== Farmer, isoform H (frm) in Drosophila melanogaster [B7Z0B9] ==

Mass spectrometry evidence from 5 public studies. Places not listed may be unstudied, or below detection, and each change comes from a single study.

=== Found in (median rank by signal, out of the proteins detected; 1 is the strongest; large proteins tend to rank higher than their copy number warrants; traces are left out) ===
- trachea; no. 87 of 700 (1 study)
- larva; no. 840 of 5100 (2 studies, 180 to 1500)
- prepupa; no. 1000 of 6900 (1 study)
- head; no. 1400 of 5800 (2 studies, 660 to 2200)